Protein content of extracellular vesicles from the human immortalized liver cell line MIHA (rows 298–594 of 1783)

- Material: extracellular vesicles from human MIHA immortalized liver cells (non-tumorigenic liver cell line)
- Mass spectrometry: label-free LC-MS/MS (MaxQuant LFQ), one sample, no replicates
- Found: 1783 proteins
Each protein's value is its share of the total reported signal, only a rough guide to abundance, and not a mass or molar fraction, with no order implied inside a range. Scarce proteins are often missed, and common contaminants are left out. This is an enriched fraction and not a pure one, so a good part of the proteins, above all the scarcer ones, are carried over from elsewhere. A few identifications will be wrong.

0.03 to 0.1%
- ABCB6 (ATP-binding cassette sub-family B member 6)
- ABCC2 (ATP-binding cassette sub-family C member 2)
- ABCE1 (ATP-binding cassette sub-family E member 1)
- ACO1 (Cytoplasmic aconitate hydratase)
- AKR7A2 (Aflatoxin B1 aldehyde reductase member 2)
- ALDH16A1 (Aldehyde dehydrogenase family 16 member A1)
- ALDH7A1 (Alpha-aminoadipic semialdehyde dehydrogenase)
- ALDH9A1 (4-trimethylaminobutyraldehyde dehydrogenase)
- ALDOA (Fructose-bisphosphate aldolase A)
- ASGR2 (Asialoglycoprotein receptor 2)
- ATP1B1 (Sodium/potassium-transporting ATPase subunit beta-1)
- CALM2/CALM1/CALM3 (Calmodulin-2)
- CAND1 (Cullin-associated NEDD8-dissociated protein 1)
- CDC42 (Cell division control protein 42 homolog)
- CORO1C (Coronin-1C)
- CPNE1 (Copine-1)
- CPNE3 (Copine-3)
- CRYZ (Quinone oxidoreductase)
- CTNNB1 (Catenin beta-1)
- CTSH (Pro-cathepsin H)
- DDB1 (DNA damage-binding protein 1)
- DNAJA2 (DnaJ homolog subfamily A member 2)
- DNM2 (Dynamin-2)
- DYNC1LI1 (Cytoplasmic dynein 1 light intermediate chain 1)
- EDC4 (Enhancer of mRNA-decapping protein 4)
- EFTUD2 (116 kDa U5 small nuclear ribonucleoprotein component)
- EHD1 (EH domain-containing protein 1)
- EIF2S1 (Eukaryotic translation initiation factor 2 subunit 1)
- EIF2S3/EIF2S3B (Eukaryotic translation initiation factor 2 subunit 3)
- EIF3F (Eukaryotic translation initiation factor 3 subunit F)
- EIF3I (Eukaryotic translation initiation factor 3 subunit I)
- EIF3M (Eukaryotic translation initiation factor 3 subunit M)
- EZR (Ezrin)
- F11R (Junctional adhesion molecule A)
- FARP1 (FERM, ARHGEF and pleckstrin domain-containing protein 1)
- FBXO2 (F-box only protein 2)
- FERMT3 (Fermitin family homolog 3)
- FN3K (Fructosamine-3-kinase)
- GART (Trifunctional purine biosynthetic protein adenosine-3)
- GDF15 (Growth/differentiation factor 15)
- GDI1 (Rab GDP dissociation inhibitor alpha)
- GGT1/GGT3P (Glutathione hydrolase 1 proenzyme)
- GLUD1/GLUD2 (Glutamate dehydrogenase 1, mitochondrial)
- HDLBP (Vigilin)
- HNRNPH1 (Heterogeneous nuclear ribonucleoprotein H)
- HNRNPR (Heterogeneous nuclear ribonucleoprotein R)
- HSPD1 (60 kDa heat shock protein, mitochondrial)
- HSPH1 (Heat shock protein 105 kDa)
- IGF2BP1 (Insulin-like growth factor 2 mRNA-binding protein 1)
- INHBE (Inhibin beta E chain)
- IPO5 (Importin-5)
- JUP (Junction plakoglobin)
- KARS1 (Lysine--tRNA ligase)
- KIF27 (Kinesin-like protein KIF27)
- KIF5B (Kinesin-1 heavy chain)
- LAMA5 (Laminin subunit alpha-5)
- LANCL1 (Glutathione S-transferase LANCL1)
- LAP3 (Cytosol aminopeptidase)
- LRP1 (Prolow-density lipoprotein receptor-related protein 1)
- MCM5 (DNA replication licensing factor MCM5)
- MTTP (Microsomal triglyceride transfer protein large subunit)
- NAP1L1 (Nucleosome assembly protein 1-like 1)
- NAP1L4 (Nucleosome assembly protein 1-like 4)
- NCL (Nucleolin)
- NEU1 (Sialidase-1)
- NPEPPS (Puromycin-sensitive aminopeptidase)
- NUTF2 (Nuclear transport factor 2)
- PA2G4 (Proliferation-associated protein 2G4)
- PAFAH1B1 (Platelet-activating factor acetylhydrolase IB subunit beta)
- PCBP1 (Poly(rC)-binding protein 1)
- PGD (6-phosphogluconate dehydrogenase, decarboxylating)
- PLD1 (Phospholipase D1)
- PLEK (Pleckstrin)
- PLIN3 (Perilipin-3)
- PRDX2 (Peroxiredoxin-2)
- PSMD12 (26S proteasome non-ATPase regulatory subunit 12)
- PSMD14 (26S proteasome non-ATPase regulatory subunit 14)
- PSMD6 (26S proteasome non-ATPase regulatory subunit 6)
- PSMD7 (26S proteasome non-ATPase regulatory subunit 7)
- RAB11B/RAB11A (Ras-related protein Rab-11B)
- RAB14 (Ras-related protein Rab-14)
- RAB2A (Ras-related protein Rab-2A)
- RAB5C (Ras-related protein Rab-5C)
- RAC1 (Ras-related C3 botulinum toxin substrate 1)
- RNF149 (E3 ubiquitin-protein ligase RNF149)
- ROCK2 (Rho-associated protein kinase 2)
- RPL9 (Large ribosomal subunit protein uL6)
- RPLP1 (Large ribosomal subunit protein P1)
- RPS11 (Small ribosomal subunit protein uS17)
- RPS16 (Small ribosomal subunit protein uS9)
- RPS2 (Small ribosomal subunit protein uS5)
- RPS4X (Small ribosomal subunit protein eS4, X isoform)
- RPS8 (Small ribosomal subunit protein eS8)
- RUVBL2 (RuvB-like 2)
- S100A1 (Protein S100-A1)
- SCARB1 (Scavenger receptor class B member 1)
- SDCBP2 (Syntenin-2)
- SEC13 (Protein SEC13 homolog)
- SEPT9
- SEPTIN7 (Septin-7)
- SF3B3 (Splicing factor 3B subunit 3)
- SHMT2 (Serine hydroxymethyltransferase, mitochondrial)
- SLC16A1 (Monocarboxylate transporter 1)
- SLC2A3/SLC2A14 (Solute carrier family 2, facilitated glucose transporter member 3)
- SNTB1 (Beta-1-syntrophin)
- SPP1 (Osteopontin)
- SPTBN1 (Spectrin beta chain, non-erythrocytic 1)
- SRSF2 (Serine/arginine-rich splicing factor 2)
- SSRP1 (FACT complex subunit SSRP1)
- STAM (Signal transducing adapter molecule 1)
- STRAP (Serine-threonine kinase receptor-associated protein)
- TALDO1 (Transaldolase)
- TGFBI (Transforming growth factor-beta-induced protein ig-h3)
- TGFBR2 (TGF-beta receptor type-2)
- TIMP3 (Metalloproteinase inhibitor 3)
- TM9SF4 (Transmembrane 9 superfamily member 4)
- TNFRSF10B (Tumor necrosis factor receptor superfamily member 10B)
- TSKU (Tsukushi)
- TSPAN6 (Tetraspanin-6)
- TSPAN9 (Tetraspanin-9)
- TUBA4A (Tubulin alpha-4A chain)
- TUBB2B (Tubulin beta-2B chain)
- UXS1 (UDP-glucuronic acid decarboxylase 1)
- VIL1 (Villin-1)
- YWHAB (14-3-3 protein beta/alpha)

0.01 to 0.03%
- ABAT (4-aminobutyrate aminotransferase, mitochondrial)
- ABCF1 (ATP-binding cassette sub-family F member 1)
- ACADSB (Short/branched chain specific acyl-CoA dehydrogenase, mitochondrial)
- ACOT1/ACOT2 (Acyl-coenzyme A thioesterase 1)
- ACOT7 (Cytosolic acyl coenzyme A thioester hydrolase)
- ACSS2 (Acetyl-coenzyme A synthetase, cytoplasmic)
- ACTL6A (Actin-like protein 6A)
- ADAMTSL4 (ADAMTS-like protein 4)
- AGL (Glycogen debranching enzyme)
- AHCYL1/AHCYL2 (S-adenosylhomocysteine hydrolase-like protein 1)
- ALDH2 (Aldehyde dehydrogenase, mitochondrial)
- AP2A2 (AP-2 complex subunit alpha-2)
- AP2B1 (AP-2 complex subunit beta)
- APEX1 (DNA repair nuclease/redox regulator APEX1)
- ARCN1 (Coatomer subunit delta)
- ARL8B (ADP-ribosylation factor-like protein 8B)
- ASNS (Asparagine synthetase [glutamine-hydrolyzing])
- ATP1B3 (Sodium/potassium-transporting ATPase subunit beta-3)
- ATP2B1 (Plasma membrane calcium-transporting ATPase 1)
- ATP6V0A1 (V-type proton ATPase 116 kDa subunit a 1)
- ATP6V0D1 (V-type proton ATPase subunit d 1)
- B2M (Beta-2-microglobulin)
- B4DE59 (cDNA FLJ60424, highly similar to Junction plakoglobin)
- B4GAT1 (Beta-1,4-glucuronyltransferase 1)
- CAPZA1 (F-actin-capping protein subunit alpha-1)
- CBR1 (Carbonyl reductase [NADPH] 1)
- CDK1 (Cyclin-dependent kinase 1)
- CHMP4B (Charged multivesicular body protein 4b)
- CLTA (Clathrin light chain A)
- CLTCL1 (Clathrin heavy chain 2)
- CNP (2',3'-cyclic-nucleotide 3'-phosphodiesterase)
- COL6A1 (Collagen alpha-1(VI) chain)
- COPE (Coatomer subunit epsilon)
- CTNND1 (Catenin delta-1)
- CTPS1 (CTP synthase 1)
- CTSA (Lysosomal protective protein)
- CTSC (Dipeptidyl peptidase 1)
- CXADR (Coxsackievirus and adenovirus receptor)
- CYFIP1 (Cytoplasmic FMR1-interacting protein 1)
- DAG1 (Dystroglycan 1)
- DCTN1 (Dynactin subunit 1)
- DDX21 (Nucleolar RNA helicase 2)
- DERA (Deoxyribose-phosphate aldolase)
- DNAJA1 (DnaJ homolog subfamily A member 1)
- DNM1L (Dynamin-1-like protein)
- DSP (Desmoplakin)
- ECE1 (Endothelin-converting enzyme 1)
- EEF1B2 (Elongation factor 1-beta)
- EEF1D (Elongation factor 1-delta)
- EEF1E1 (Eukaryotic translation elongation factor 1 epsilon-1)
- EIF3H (Eukaryotic translation initiation factor 3 subunit H)
- EIF3K (Eukaryotic translation initiation factor 3 subunit K)
- EIF4E (Eukaryotic translation initiation factor 4E)
- EPHA2 (Ephrin type-A receptor 2)
- EPHX1 (Epoxide hydrolase 1)
- ETFA (Electron transfer flavoprotein subunit alpha, mitochondrial)
- EVA1A (Protein eva-1 homolog A)
- F10 (Coagulation factor X)
- F13A1 (Coagulation factor XIII A chain)
- FDXR (NADPH:adrenodoxin oxidoreductase, mitochondrial)
- FLNB (Filamin-B)
- FMOD (Fibromodulin)
- H2AC4/H2AC25/H2AC20 (Histone H2A type 1-B/E)
- HADH (Hydroxyacyl-coenzyme A dehydrogenase, mitochondrial)
- HAT1 (Histone acetyltransferase type B catalytic subunit)
- HDAC1 (Histone deacetylase 1)
- HGS (Hepatocyte growth factor-regulated tyrosine kinase substrate)
- HNRNPA1/HNRNPA1L3 (Heterogeneous nuclear ribonucleoprotein A1)
- HNRNPA3 (Heterogeneous nuclear ribonucleoprotein A3)
- HNRNPUL1 (Heterogeneous nuclear ribonucleoprotein U-like protein 1)
- ICAM1 (Intercellular adhesion molecule 1)
- IFNGR1 (Interferon gamma receptor 1)
- IPO7 (Importin-7)
- ITM2B (Integral membrane protein 2B)
- KRT18 (Keratin, type I cytoskeletal 18)
- LAMB1 (Laminin subunit beta-1)
- LAMC1 (Laminin subunit gamma-1)
- LIPA (Lysosomal acid lipase/cholesteryl ester hydrolase)
- LRRC47 (Leucine-rich repeat-containing protein 47)
- LSR (Lipolysis-stimulated lipoprotein receptor)
- LYPLA2 (Acyl-protein thioesterase 2)
- LYZ (Lysozyme C)
- M6PR (Cation-dependent mannose-6-phosphate receptor)
- MAPRE2 (Microtubule-associated protein RP/EB family member 2)
- MCM2 (DNA replication licensing factor MCM2)
- MFAP4 (Microfibril-associated glycoprotein 4)
- MIF (Macrophage migration inhibitory factor)
- MVB12B (Multivesicular body subunit 12B)
- MYH10 (Myosin-10)
- MYL6 (Myosin light chain 6)
- MYO1B (Unconventional myosin-Ib)
- NAA15 (N-alpha-acetyltransferase 15, NatA auxiliary subunit)
- NOP2 (28S rRNA (cytosine(4447)-C(5))-methyltransferase)
- NOP56 (Nucleolar protein 56)
- NOTUM (Palmitoleoyl-protein carboxylesterase NOTUM)
- NSF (Vesicle-fusing ATPase)
- OGN (Mimecan)
- OTUB1 (Ubiquitin thioesterase OTUB1)
- PAICS (Bifunctional phosphoribosylaminoimidazole carboxylase/phosphoribosylaminoimidazole succinocarboxamide synthetase)
- PAPSS1 (Bifunctional 3'-phosphoadenosine 5'-phosphosulfate synthase 1)
- PARVB (Beta-parvin)
- PCNA (Proliferating cell nuclear antigen)
- PDXK (Pyridoxal kinase)
- PFKL (ATP-dependent 6-phosphofructokinase, liver type)
- PFN1 (Profilin-1)
- PKLR (Pyruvate kinase PKLR)
- PLCXD1 (PI-PLC X domain-containing protein 1)
- PLEKHB2 (Pleckstrin homology domain-containing family B member 2)
- POLR2A (DNA-directed RNA polymerase II subunit RPB1)
- POLR2B (DNA-directed RNA polymerase II subunit RPB2)
- PPA1 (Inorganic pyrophosphatase)
- PPP1CA (Serine/threonine-protein phosphatase PP1-alpha catalytic subunit)
- PPP1R7 (Protein phosphatase 1 regulatory subunit 7)
- PPP2R2A (Serine/threonine-protein phosphatase 2A 55 kDa regulatory subunit B alpha isoform)
- PPT1 (Palmitoyl-protein thioesterase 1)
- PSAP (Prosaposin)
- PTGES3 (Prostaglandin E synthase 3)
- PTPN23 (Tyrosine-protein phosphatase non-receptor type 23)
- RAB6A/RAB6B (Ras-related protein Rab-6A)
- RAP2B (Ras-related protein Rap-2b)
- RBBP7 (Histone-binding protein RBBP7)
- RCC1 (Regulator of chromosome condensation)
- RCC2 (Protein RCC2)
- RNPEP (Aminopeptidase B)
- RPL3 (Large ribosomal subunit protein uL3)
- RPL7A (Large ribosomal subunit protein eL8)
- RPS15A (Small ribosomal subunit protein uS8)
- RPS3A (Small ribosomal subunit protein eS1)
- RPS5 (Small ribosomal subunit protein uS7)
- RRM1 (Ribonucleoside-diphosphate reductase large subunit)
- RSU1 (Ras suppressor protein 1)
- SCAMP3 (Secretory carrier-associated membrane protein 3)
- SEC16A (Protein transport protein Sec16A)
- SEMA3B (Semaphorin-3B)
- SEPTIN11 (Septin-11)
- SFPQ (Splicing factor, proline- and glutamine-rich)
- SHMT1 (Serine hydroxymethyltransferase, cytosolic)
- SLC16A3 (Monocarboxylate transporter 4)
- SLC1A4 (Neutral amino acid transporter A)
- SLC30A1 (Proton-coupled zinc antiporter SLC30A1)
- SLC39A4 (Zinc transporter ZIP4)
- SMCHD1 (Structural maintenance of chromosomes flexible hinge domain-containing protein 1)
- SNRPD1 (Small nuclear ribonucleoprotein Sm D1)
- SRC (Proto-oncogene tyrosine-protein kinase Src)
- SRRT (Serrate RNA effector molecule homolog)
- SRSF6 (Serine/arginine-rich splicing factor 6)
- SRSF7 (Serine/arginine-rich splicing factor 7)
- SSB (Lupus La protein)
- SUB1 (Activated RNA polymerase II transcriptional coactivator p15)
- SUPT16H (FACT complex subunit SPT16)
- SYNCRIP (Heterogeneous nuclear ribonucleoprotein Q)
- TARS1 (Threonine--tRNA ligase 1, cytoplasmic)
- THBS4 (Thrombospondin-4)
- TM9SF3 (Transmembrane 9 superfamily member 3)
- TMEM59 (Transmembrane protein 59)
- TOR3A (Torsin-3A)
- TPP1 (Tripeptidyl-peptidase 1)
- TRIM25 (E3 ubiquitin/ISG15 ligase TRIM25)
- TRIM28 (Transcription intermediary factor 1-beta)
- TUBG1/TUBG2 (Tubulin gamma-1 chain)
- TUBGCP3 (Gamma-tubulin complex component 3)
- UPF1 (Regulator of nonsense transcripts 1)
- USO1 (General vesicular transport factor p115)
- USP5 (Ubiquitin carboxyl-terminal hydrolase 5)
- USP9X (Ubiquitin carboxyl-terminal hydrolase 9X)
- VAMP3/VAMP2 (Vesicle-associated membrane protein 3)
- VAT1 (Synaptic vesicle membrane protein VAT-1 homolog)
- VPS37B (Vacuolar protein sorting-associated protein 37B)
- WARS1 (Tryptophan--tRNA ligase, cytoplasmic)
- WDR12 (Ribosome biogenesis protein WDR12)
- YARS1 (Tyrosine--tRNA ligase, cytoplasmic)
- YWHAG (14-3-3 protein gamma)